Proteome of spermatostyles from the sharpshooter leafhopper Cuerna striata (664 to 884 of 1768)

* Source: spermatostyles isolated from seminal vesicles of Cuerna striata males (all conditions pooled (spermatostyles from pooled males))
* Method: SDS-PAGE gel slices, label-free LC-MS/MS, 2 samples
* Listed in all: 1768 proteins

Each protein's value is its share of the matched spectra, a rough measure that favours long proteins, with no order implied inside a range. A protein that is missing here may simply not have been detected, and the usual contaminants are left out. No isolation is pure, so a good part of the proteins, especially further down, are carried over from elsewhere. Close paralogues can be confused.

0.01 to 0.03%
A0A1B6F526 (Peptidase S1 domain-containing protein); g.10244 (Mesencephalic astrocyte-derived neurotrophic factor homolog); g.10610 (EF-hand domain-containing protein); g.10689 (peptidylglycine monooxygenase); g.10836 (ATPase family AAA domain-containing protein); g.10942 (peptidylprolyl isomerase); g.11303 (N-acetyltransferase domain-containing protein); g.11795 (40S ribosomal protein SA); g.12091 (Ferritin); g.12149 (EF-hand domain-containing protein); g.12330 (V-type proton ATPase subunit E); g.1235 (Uncharacterized protein); g.12398 (MTOR-associated protein MEAK7); g.12406 (NADH dehydrogenase [ubiquinone] 1 alpha subcomplex subunit 5).
g.12565 (Complement component 1 Q subcomponent-binding protein, mitochondrial); g.12577 (SCP domain-containing protein); g.12605 (Uncharacterized protein); g.12707 (ornithine carbamoyltransferase); g.12793 (Histone H3); g.12878 (aralkylamine N-acetyltransferase); g.13048 (NADH dehydrogenase [ubiquinone] 1 alpha subcomplex subunit 11); g.13142 (Serine/threonine-protein kinase ULK3); g.13350 (Dynein light chain Tctex-type 1); g.1350 (Peptidase S1 domain-containing protein); g.13508 (Cilia- and flagella-associated protein 69 ARM repeats domain-containing protein); g.13584 (EF-hand domain-containing protein); g.13585 (EF-hand domain-containing protein); g.13598 (V-type proton ATPase subunit a).
g.13684 (Juvenile hormone esterase binding protein); g.13692 (K Homology domain-containing protein); g.14110 (DUF4200 domain-containing protein); g.14112 (Uncharacterized protein); g.14175 (Amino acid transporter transmembrane domain-containing protein); g.14262 (Uncharacterized protein); g.14301 (Uncharacterized protein); g.14382 (V-type proton ATPase subunit G); g.14469 (Large ribosomal subunit protein uL30); g.14611 (Uncharacterized protein); g.14727 (EF-hand domain-containing protein); g.14954 (40S ribosomal protein S3); g.15022 (Solute-binding protein family 3/N-terminal domain-containing protein); g.15234 (Trans-1,2-dihydrobenzene-1,2-diol dehydrogenase).
g.15372 (Catalase core domain-containing protein); g.15517 (Beta-glucosidase); g.15580 (ATP-dependent Clp protease proteolytic subunit); g.15602 (Proteasome subunit beta); g.15694 (Prostaglandin reductase 1); g.15775 (Uncharacterized protein); g.16294 (Serine/threonine-protein phosphatase); g.16366 (Uncharacterized protein); g.16369 (Dehydrogenase/reductase SDR family member 4); g.16468 (Sarcosine dehydrogenase, mitochondrial); g.16568 (Uncharacterized protein); g.16808 (EF-hand domain-containing protein); g.17149 (Serine/threonine-protein phosphatase PGAM5, mitochondrial); g.17270 (Eukaryotic translation initiation factor 5A).
g.17420 (BLUF domain-containing protein); g.17449 (cAMP-dependent protein kinase); g.17453 (Peptidase C1A papain C-terminal domain-containing protein); g.17551 (RRM domain-containing protein); g.17710 (oxaloacetate tautomerase); g.17842 (small monomeric GTPase); g.17848 (AAA+ ATPase domain-containing protein); g.17881 (Cilia- and flagella-associated protein 263); g.18062 (Uncharacterized protein); g.18327 (Cilia- and flagella-associated protein 251); g.18533 (SCP domain-containing protein); g.18642 (DM10 domain-containing protein); g.18729 (Ketoreductase domain-containing protein); g.18730 (Putative hydroxypyruvate isomerase).
g.18897 (Mitochondrial carrier protein); g.18946 (Uncharacterized protein); g.18969 (Uncharacterized protein); g.19006 (Fumarylacetoacetase); g.1914 (Elongin-B); g.19215 (Glutathione S-transferase unclassified 1); g.19390 (CCDC113/CCDC96 coiled-coil domain-containing protein); g.19430 (Uncharacterized protein); g.19462 (SHSP domain-containing protein); g.19626 (Uncharacterized protein); g.19789 (Uncharacterized protein); g.19840 (Peptidase M13 N-terminal domain-containing protein); g.20142 (Aldehyde dehydrogenase domain-containing protein); g.20461 (Probable NADH dehydrogenase [ubiquinone] iron-sulfur protein 7, mitochondrial).
g.20574 (10 kDa heat shock protein, mitochondrial); g.20619 (RNA-binding protein lark); g.20733 (Uncharacterized protein); g.20739 (T-complex protein 1 subunit theta); g.20811 (glutathione transferase); g.20851 (Sulfhydryl oxidase); g.20934 (Uncharacterized protein); g.20970 (Phosphodiesterase); g.21013 (Calponin); g.21155 (Band 7 domain-containing protein); g.21242 (Vitellinogen open beta-sheet domain-containing protein); g.21492 (Sodium/potassium-transporting ATPase subunit alpha); g.21500 (Na(+)/K(+)-exchanging ATPase); g.21648 (RRM domain-containing protein).
g.21660 (T-complex protein 1 subunit zeta); g.21661 (T-complex protein 1 subunit zeta); g.21768 (NADP-dependent oxidoreductase domain-containing protein); g.21917 (AMP-dependent synthetase/ligase domain-containing protein); g.21959 (NADP-dependent oxidoreductase domain-containing protein); g.22083 (RIB43A-like with coiled-coils protein 2); g.22132 (Dynein regulatory complex protein 1/2 N-terminal domain-containing protein); g.22439 (protein disulfide-isomerase); g.22732 (Proteasome inhibitor PI31 subunit); g.22874 (Metalloendopeptidase OMA1, mitochondrial); g.23206 (Uncharacterized protein); g.23314 (Uncharacterized protein); g.23544 (Uncharacterized protein); g.23600 (NADP-dependent oxidoreductase domain-containing protein).
g.23601 (NADP-dependent oxidoreductase domain-containing protein); g.23643 (DNA/RNA non-specific endonuclease/pyrophosphatase/phosphodiesterase domain-containing protein); g.24510 (Ropporin-1-like protein); g.24674 (Cobalamin adenosyltransferase-like domain-containing protein); g.25100 (Glyoxylate reductase/hydroxypyruvate reductase); g.25159 (Tetratricopeptide repeat protein 18); g.25227 (GH18 domain-containing protein); g.25288 (Uncharacterized protein); g.25331 (Galactose mutarotase); g.25500 (IQ motif and ubiquitin-like domain-containing protein); g.25510 (Glutathione transferase); g.26038 (Uncharacterized protein); g.26187 (Saposin A-type domain-containing protein); g.26488 (Endoplasmic reticulum resident protein 29).
g.26490 (Uncharacterized protein); g.26504 (Uncharacterized protein); g.26515 (Uncharacterized protein); g.26696 (C-type lectin domain-containing protein); g.27441 (Dynein regulatory complex protein 10); g.27501 (Trichohyalin-plectin-homology domain-containing protein); g.28430 (Adenylyl cyclase-associated protein); g.28730 (Uncharacterized protein); g.29013 (Growth hormone-inducible transmembrane protein); g.29101 (Cilia- and flagella-associated protein 53); g.29359 (Amine oxidase domain-containing protein); g.29835 (MORN repeat-containing protein 5); g.30020 (ADP-ribosylation factor); g.30738 (Uncharacterized protein).
g.30743 (Phospholipase A2-like domain-containing protein); g.30972 (Myosin tail domain-containing protein); g.30977 (Myosin tail domain-containing protein); g.31099 (Short/branched chain specific acyl-CoA dehydrogenase, mitochondrial); g.31223 (Caspase family p20 domain-containing protein); g.31304 (Serpin domain-containing protein); g.3132 (glutamate dehydrogenase); g.31409 (Uncharacterized protein); g.31471 (Uncharacterized protein); g.31500 (Sulfide:quinone oxidoreductase, mitochondrial); g.32619 (Condensin complex subunit 1 C-terminal domain-containing protein); g.32834 (Annexin); g.32916 (alkaline phosphatase); g.33077 (Apyrase).
g.33209 (Thiolase N-terminal domain-containing protein); g.33880 (EFHB C-terminal EF-hand domain-containing protein); g.34301 (3-hydroxyacyl-CoA dehydrogenase NAD binding domain-containing protein); g.34319 (Hydroxysteroid dehydrogenase-like protein 2); g.34410 (Phosphotransferase); g.34411 (Phosphotransferase); g.34698 (Uncharacterized protein); g.35211 (AAA+ ATPase domain-containing protein); g.35493 (Peptidase S1 domain-containing protein); g.35559 (Ig-like domain-containing protein); g.35919 (Sidoreflexin); g.35923 (Tetraspanin); g.36239 (Pyruvate dehydrogenase E1 component subunit beta); g.36273 (Trehalose 6-phosphate phosphatase).
g.3643 (Galactose mutarotase); g.36743 (Radial spoke head protein 3 homolog); g.36941 (Adenylosuccinate synthetase); g.37359 (ABC transporter domain-containing protein); g.37646 (Insulin-degrading enzyme); g.37768 (FAS1 domain-containing protein); g.37799 (protein-tyrosine-phosphatase); g.37896 (Actin-interacting protein 1); g.38076 (Fatty acid synthase pseudo-KR domain-containing protein); g.3812 (NADP-dependent oxidoreductase domain-containing protein); g.38314 (Uncharacterized protein); g.38411 (Amine oxidase domain-containing protein); g.38491 (Alcohol dehydrogenase-like N-terminal domain-containing protein); g.38869 (Cystatin domain-containing protein).
g.38950 (Calponin-homology (CH) domain-containing protein); g.38953 (Uncharacterized protein); g.38966 (Cyclic nucleotide-binding domain-containing protein); g.39065 (Annexin); g.39202 (Bee-milk protein); g.39351 (LTD domain-containing protein); g.39400 (CHK kinase-like domain-containing protein); g.39440 (Uncharacterized protein); g.39510 (Calponin-homology (CH) domain-containing protein); g.39773 (Pyruvate carboxylase); g.40551 (Dynein heavy chain AAA lid domain-containing protein); g.40563 (Dynein heavy chain C-terminal domain-containing protein); g.40580 (non-specific serine/threonine protein kinase); g.40599 (Uncharacterized protein).
g.40604 (Uncharacterized protein); g.40627 (Probable methylmalonate-semialdehyde/malonate-semialdehyde dehydrogenase [acylating], mitochondrial); g.41049 (Band 7 domain-containing protein); g.41837 (Calx-beta domain-containing protein); g.42095 (Isopropylmalate dehydrogenase-like domain-containing protein); g.42293 (Uncharacterized protein); g.42506 (alanine transaminase); g.42835 (Aldehyde oxidase/xanthine dehydrogenase a/b hammerhead domain-containing protein); g.43138 (Aconitase/3-isopropylmalate dehydratase large subunit alpha/beta/alpha domain-containing protein); g.43788 (Uncharacterized protein); g.4542 (Uncharacterized protein); g.49735 (NADP-dependent oxidoreductase domain-containing protein); g.5120 (Major facilitator superfamily (MFS) profile domain-containing protein); g.5197 (Serine/threonine-protein phosphatase).
g.5876 (Peptidase S1 domain-containing protein); g.6961 (Uncharacterized protein); g.7093 (Uncharacterized protein); g.7156 (Uncharacterized protein); g.8024 (Metalloendopeptidase); g.8032 (Dynein light chain); g.8262 (Mitochondrial carrier protein); g.8742 (Peptidase S1 domain-containing protein); g.8923 (Uncharacterized protein); g.9055 (Proteasome subunit alpha type); g.9705 (Uncharacterized protein).